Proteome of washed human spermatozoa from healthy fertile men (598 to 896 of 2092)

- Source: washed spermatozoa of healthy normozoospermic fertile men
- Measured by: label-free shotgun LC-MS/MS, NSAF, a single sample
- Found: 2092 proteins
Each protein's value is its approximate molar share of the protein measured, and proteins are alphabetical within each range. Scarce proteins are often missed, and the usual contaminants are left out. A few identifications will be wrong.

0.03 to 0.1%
Gene name	Protein id
A0A087WXN0	A0A087WXN0
A0A087X020	A0A087X020
A0A096LNJ1	A0A096LNJ1
A0A096LP73	A0A096LP73
A0A0C4DGY8	A0A0C4DGY8
A0A0D9SET8	A0A0D9SET8
A0A0U1RRD1	A0A0U1RRD1
A0A1W2PS48	A0A1W2PS48
A0A494BZV3	A0A494BZV3
ACSL1	B7Z3Z9
ACTL10	Q5JWF8
ACTR2	P61160
AGR3	H7C040
AGT	A0A7P0T8D1
AIMP2	Q13155
AKAP19	H7BZ15
ALAD	P13716
ALOX15B	O15296
ANXA6	P08133
APMAP	Q9HDC9
APOO	A0A0J9YXS4
ARMT1	Q9H993
ARPC3	O15145
ARSA	A0A0C4DFZ2
ASS1	P00966
ATP5MK	Q96IX5
B4DP62	B4DP62
BAG2	O95816
BAG5	Q9UL15
BLVRA	P53004
CALR	A0A7P0T861
CAPZA2	P47755
CFAP161	Q6P656
CFAP77	Q6ZQR2
CFAP96	A7E2U8
CHID1	Q9BWS9
CIB1	Q99828
CLIC4	Q9Y696
CMBL	Q96DG6
CNP	P09543
COMT	A0A7I2V370
COPS8	Q99627
CORO1B	Q9BR76
COX20	Q5RI15
CPVL	Q9H3G5
CRYM	Q14894
CT83	Q5H943
CYB5A	P00167
CYB5D1	Q6P9G0
CYC1	P08574
CZIB	Q9NWV4
D6RIH7	D6RIH7
DARS1	P14868
DAZAP1	K7EK33
DCTN3	A0A0A0MRV8
DCUN1D1	C9JVE2
DDAH2	O95865
DEFA1	P59665
DNAJA2	O60884
DNAJA4	Q8WW22
DNAJB1	A0A7I2V3K7
DNAJB13	P59910
DNAJB9	Q9UBS3
DPEP3	A0A5F9ZHB4
DYNLT2	Q8IZS6
EEF1B2	P24534
EIF1	K7EM18
EIF4A1	J3QR64
EIF4A2	Q14240
ENOPH1	Q9UHY7
EPDR1	Q9UM22
ERLIN2	O94905
ETFA	H0YKF0
F5H6T1	F5H6T1
FAAH	O00519
FBP1	A0A3B3IUC7
FMR1NB	Q8N0W7
FUCA1	P04066
G6PD	P11413
GDI1	P31150
GNAI3	P08754
GNB1	B3KVK2
GNPDA1	D6R9P4
GNPDA2	Q8TDQ7
GSS	A0A2R8Y430
GSTO1	P78417
H3-3B	K7ES00
H3BN98	H3BN98
H3C1	P68431
HAGH	H3BPQ4
HDHD2	Q9H0R4
HK1	P19367
HPX	P02790
HSP90AA5P	Q58FG0
HSP90AB2P	Q58FF8
IDH3A	H0YL72
IDI1	Q13907
IGHA2	A0A0G2JMB2
IGHG3	P01860
IGKV3-11	P04433
IGKV3-20	P01619
IQCF2	Q8IXL9
IQCN	Q9H0B3
ISCA2	J3QSS7
ITPA	Q9BY32
KLK11	M0QZI8
KPNA3	O00505
LANCL1	O43813
LGALS1	P09382
LRRC37A2	A6NM11
LSM3	P62310
LYPLAL1	Q5VWZ2
LZTFL1	Q9NQ48
MAL2	Q969L2
MAPK1	P28482
MAT2A	P31153
MISFA	A0A0U1RRN3
MT-ATP6	P00846
MTPN	P58546
MYADM	A0A494C017
MYCBP	Q99417
NAGK	C9JEV6
NAXE	Q8NCW5
NDUFA4	O00483
NDUFA9	F5H0J3
NDUFB3	O43676
NDUFS5	O43920
NEDD8	Q15843
NIT1	Q86X76
NSF	I3L0N3
NTMT1	Q9BV86
NUBP2	H3BNF0
NUDT5	A6NFX8
NUP35	Q8NFH5
NUP62	P37198
PCBP1	Q15365
PCMT1	F8WAX2
PDCD5	K7ESJ4
PDE6D	B8ZZK5
PDHA1	P08559
PDXK	F2Z2Y4
PEX11G	Q96HA9
PGAM4	Q8N0Y7
PGRMC1	O00264
PHPT1	Q9NRX4
PIN1	K7EMU7
PIP4K2C	Q8TBX8
PITHD1	Q9GZP4
PPIC	P45877
PPP2CB	H0YC23
PPP3R2	Q96LZ3
PRKAG1	F8VYY9
PSCA	O43653
PSMD14	O00487
PSMD3	O43242
PSME2	A0A087X1Z3
PTGES3L-AARSD1	B3KSP9
PURA	Q00577
PYGB	P11216
QSOX1	O00391
RAB10	P61026
RAB35	Q15286
RAB6B	Q9NRW1
RAB8B	H0YNE9
RAC2	B1AH77
RANGRF	Q9HD47
RCC1	P18754
RDH11	Q8TC12
REEP6	Q96HR9
RHOB	P62745
RNASE1	P07998
RNASE13	Q5GAN3
RNPEP	A6NKB8
RPL10	F8W7C6
RPL10A	P62906
RPL10L	Q96L21
RPL13	P26373
RPL18	H0YHA7
RPL18A	M0R117
RPL3	G5E9G0
RPL4	H3BM89
RPL6	Q02878
RPL8	E9PKZ0
RPLP2	P05387
RPN1	P04843
RPS18	P62269
RPS26	P62854
RPS4Y1	C9JEH7
SAXO1	F6S232
SCAMP2	O15127
SCPEP1	Q9HB40
SDCBP	G5EA09
SDF2L1	Q9HCN8
SDHC	Q99643
SDR39U1	F6RWC2
SELENBP1	Q13228
SEMA3C	Q99985
SERPINA3	G3V3A0
SERPINA4	P29622
SERPINF1	P36955
SKIC8	H0YL19
SLC25A19	Q9HC21
SLPI	P03973
SPAG6	A0A0A0MRT8
SPATC1	Q76KD6
SPEM1	Q8N4L4
SPR	P35270
SRSF3	A0A087X2D0
SSNA1	O43805
SSR1	A0A3B3IRT8
SSR4	P51571
STK39	Q9UEW8
SULT2B1	O00204
SYT7	O43581
TEKT4	Q8WW24
TIMM50	M0R2F8
TMED5	Q9Y3A6
TMPRSS12	Q86WS5
TOLLIP	F2Z2Y8
TRMT112	Q9UI30
TSNAX	Q99598
TSPAN1	O60635
TSSK6	Q9BXA6
TTLL12	Q14166
TUFM	P49411
UBE2L3	P68036
UBE2L5	A0A1B0GUS4
UBXN6	Q9BZV1
UGDH	O60701
UGP2	A0A7I2YQ74
UQCRB	P14927
VWA1	Q6PCB0
WDR1	O75083
WFDC8	Q8IUA0
WFDC9	Q8NEX5
YWHAH	Q04917
ZNRD2	E9PK41
ZPBP2	Q6X784

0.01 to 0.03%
Gene	Protein id
A0A0U1RQV5	A0A0U1RQV5
ACTL7A	Q9Y615
ALDOC	A8MVZ9
ANXA11	P50995
AP1B1	Q10567
ATP6AP2	A0A1B0GVW0
CAB39	Q9Y376
CAMK2D	E9PBG7
CARHSP1	Q9Y2V2
CFAP95	Q5VTT2
CKM	P06732
CLTC	A0A087WVQ6
CNIH1	G3V3B2
COX7A2	D6RIE3
CST2	P09228
CTSL	A0A7I2YQA2
DAD1	P61803
DCPH1	F5GZY1
DCTN2	A0A7I2V4H4
DYNLRB1	B1AKR6
FKBP2	A0A494C1N0
GALE	Q14376
GET3	O43681
GNAI1	P63096
GNMT	Q14749
GSR	P00390
IRGC	Q6NXR0
KRT8	P05787
LGMN	Q99538
MGST3	O14880
MICOS13	A0A140TA84
MMP2	P08253
NDUFA12	A0A804HHX9
NT5C	J3KRC4
NT5C1B	Q96P26
NUDT4	Q9NZJ9
OXCT1	P55809
PA2G4	Q9UQ80
PCBD1	P61457
PCYT2	I3L1R7
PPP2R1A	B3KQV6
PRKACA	P17612
PRPSAP2	I3L0S1
QDPR	P09417
RAB4A	P20338
RAB4B	M0R0X1
RSPH1	Q8WYR4
SEPTIN12	Q8IYM1
SH3BGRL2	Q9UJC5
SLC25A1	P53007
STOM	P27105
SYTL1	Q8IYJ3
TKFC	Q3LXA3
TMEM97	J3KT68
TOMM40	O96008
TRIP13	Q15645
URM1	Q9BTM9
VPS26A	O75436
WARS1	P23381
WDR77	Q9BQA1
WFDC2	Q14508